Menin co-immunoprecipitation from embryonic mouse cerebral cortex compared with IgG control

Neocortex from E18.5 mouse embryos was lysed, and proteins were immunoprecipitated with an antibody against Menin or with a non-specific IgG of the same isotype. Menin, encoded by Men1, is a scaffold protein best known as a core part of the MLL1/MLL2 (KMT2A/KMT2B) histone H3K4 methyltransferase complexes, and it helps tether them to chromatin. Proteins enriched over the IgG control are candidate Menin partners in the developing cortex.

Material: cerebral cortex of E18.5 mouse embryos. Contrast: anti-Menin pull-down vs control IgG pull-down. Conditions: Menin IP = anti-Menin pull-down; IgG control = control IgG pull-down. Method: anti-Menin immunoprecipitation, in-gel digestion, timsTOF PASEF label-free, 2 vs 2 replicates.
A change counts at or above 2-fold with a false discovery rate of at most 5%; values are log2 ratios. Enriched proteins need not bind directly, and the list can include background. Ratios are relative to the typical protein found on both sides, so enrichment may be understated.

Of 1241 proteins tested, 84 were enriched.

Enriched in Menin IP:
Gene	Protein id	Protein name	Log2 fold change
Dync1i1	O88485	Cytoplasmic dynein 1 intermediate chain 1	+9.9
Dync1li2	Q6PDL0	Cytoplasmic dynein 1 light intermediate chain 2	+7.5
Dync1li1	Q8R1Q8	Cytoplasmic dynein 1 light intermediate chain 1	+6.9
Ppfia3	P60469	Liprin-alpha-3	+6.7
Prrc2a	Q7TSC1	Protein PRRC2A	+6.7
Dync1h1	Q9JHU4	Cytoplasmic dynein 1 heavy chain 1	+6.6
Tdrd3	Q91W18	Tudor domain-containing protein 3	+6.2
Casc3	Q8K3W3	Protein CASC3	+6.1
Vps33b	P59016	Vacuolar protein sorting-associated protein 33B	+6.1
Snap47	Q8R570	Synaptosomal-associated protein 47	+5.9
Pfkm	P47857	ATP-dependent 6-phosphofructokinase, muscle type	+5.7
Toe1	Q9D2E2	Target of EGR1 protein 1	+5.5
Srrm2	Q8BTI8	Serine/arginine repetitive matrix protein 2	+5.2
Hcfc2	Q9D968	Host cell factor 2	+5.0
Ppp1ca	P62137	Serine/threonine-protein phosphatase PP1-alpha catalytic subunit	+4.6
Rbm8a	Q9CWZ3	RNA-binding protein 8A	+4.4
Magohb	Q9CQL1	Protein mago nashi homolog 2	+4.1
Nsfl1c	Q9CZ44	NSFL1 cofactor p47	+3.9
Strap	Q9Z1Z2	Serine-threonine kinase receptor-associated protein	+3.8
Mthfd1	Q922D8	C-1-tetrahydrofolate synthase, cytoplasmic	+3.7
Ncbp2	Q9CQ49	Nuclear cap-binding protein subunit 2	+3.6
Fxr2	Q9WVR4	RNA-binding protein FXR2	+3.3
Mapre1	Q61166	Microtubule-associated protein RP/EB family member 1	+3.3
Dync1i2	O88487	Cytoplasmic dynein 1 intermediate chain 2	+3.2
Sfxn3	Q91V61	Sideroflexin-3	+3.2
Add1	Q9QYC0	Alpha-adducin	+3.2
Strbp	Q91WM1	Spermatid perinuclear RNA-binding protein	+3.2
Fxr1	Q61584	RNA-binding protein FXR1	+3.1
Add2	Q9QYB8	Beta-adducin	+3.1
Hcfc1	Q61191	Host cell factor 1	+3.1
Fmr1	P35922	Fragile X messenger ribonucleoprotein 1	+3.1
Dab2ip	Q3UHC7	Disabled homolog 2-interacting protein	+3.0
Cstf3	Q99LI7	Cleavage stimulation factor subunit 3	+2.9
Hook3	Q8BUK6	Protein Hook homolog 3	+2.8
Usp10	P52479	Ubiquitin carboxyl-terminal hydrolase 10	+2.6
Eif4a3	Q91VC3	Eukaryotic initiation factor 4A-III	+2.5
G3bp1	P97855	Ras GTPase-activating protein-binding protein 1	+2.1
Dhx30	Q99PU8	ATP-dependent RNA helicase DHX30	+2.0
Dctn2	Q99KJ8	Dynactin subunit 2	+2.0
Atxn2l	Q7TQH0	Ataxin-2-like protein	+1.9
G3bp2	P97379	Ras GTPase-activating protein-binding protein 2	+1.8
Igf2bp3	Q9CPN8	Insulin-like growth factor 2 mRNA-binding protein 3	+1.7
Igf2bp1	O88477	Insulin-like growth factor 2 mRNA-binding protein 1	+1.6
Pabpc1	P29341	Polyadenylate-binding protein 1	+1.5
Dpysl3	Q62188	Dihydropyrimidinase-related protein 3	+1.5
Tubb5	P99024	Tubulin beta-5 chain	+1.1

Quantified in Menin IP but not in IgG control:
Symbol	Accession	Protein	Replicates detected
Men1	O88559	Menin	2/2
Bltp3b	A2RSJ4	Bridge-like lipid transfer protein family member 3B	2/2
Ccdc85c	E9Q6B2	Coiled-coil domain-containing protein 85C	2/2
Akt1s1	Q9D1F4	Proline-rich AKT1 substrate 1	2/2
Kmt2b	O08550	Histone-lysine N-methyltransferase 2B	2/2
Cnot4	Q8BT14	CCR4-NOT transcription complex subunit 4	2/2
Kcnj3	P63250	G protein-activated inward rectifier potassium channel 1	2/2
Glud1	P26443	Glutamate dehydrogenase 1, mitochondrial	2/2
Ppp1r13b	Q62415	Apoptosis-stimulating of p53 protein 1	2/2
Ash2l	Q91X20	Set1/Ash2 histone methyltransferase complex subunit ASH2	2/2
Tbc1d5	Q80XQ2	TBC1 domain family member 5	2/2
Tspyl5	Q69ZB3	Testis-specific Y-encoded-like protein 5	2/2
Tp53bp2	Q8CG79	Apoptosis-stimulating of p53 protein 2	2/2
Vipas39	Q8BGQ1	Spermatogenesis-defective protein 39 homolog	2/2
Smg6	P61406	Telomerase-binding protein EST1A	2/2
Kmt2a	P55200	Histone-lysine N-methyltransferase 2A	2/2
Rbbp5	Q8BX09	Retinoblastoma-binding protein 5	2/2
Dynlrb1	P62627	Dynein light chain roadblock-type 1	2/2
Pafah1b1	P63005	Platelet-activating factor acetylhydrolase IB subunit beta	2/2
Por	P37040	NADPH--cytochrome P450 reductase	2/2
Exd2	Q8VEG4	Exonuclease 3'-5' domain-containing protein 2	2/2
Pex6	Q99LC9	Peroxisomal ATPase PEX6	2/2
Birc6	O88738	Dual E2 ubiquitin-conjugating enzyme/E3 ubiquitin-protein ligase BIRC6	2/2
Kazn	Q69ZS8	Kazrin	2/2
Gtf2e1	Q9D0D5	General transcription factor IIE subunit 1	2/2
Psmd3	P14685	26S proteasome non-ATPase regulatory subunit 3	2/2
Cdk5rap2	Q8K389	CDK5 regulatory subunit-associated protein 2	2/2
Spta1	P08032	Spectrin alpha chain, erythrocytic 1	2/2
Rnf212b	D3Z423	E3 ubiquitin-protein ligase RNF212B	2/2
Tex9	Q9D845	Testis-expressed protein 9	2/2
Guf1	Q8C3X4	Translation factor Guf1, mitochondrial	2/2
Acbd5	Q5XG73	Acyl-CoA-binding domain-containing protein 5	2/2
Robo2	Q7TPD3	Roundabout homolog 2	2/2
Hint1	P70349	Adenosine 5'-monophosphoramidase HINT1	2/2
St13	Q99L47	Hsc70-interacting protein	2/2
Gnaq	P21279	Guanine nucleotide-binding protein G(q) subunit alpha	2/2
P01809	P01809	Ig heavy chain V region X24	2/2
Gtpbp1	O08582	GTP-binding protein 1	2/2

Menin itself was detected only in the Menin pull-down, as were the histone methyltransferase KMT2B and the shared core subunit ASH2L, which matches its known membership of MLL-type complexes. Several cytoplasmic dynein 1 subunits and the dynactin/Hook3 adaptors were strongly enriched, as were exon junction complex components (CASC3, RBM8A, MAGOHB). These may be true partners or co-purifying assemblies, and they still need independent validation.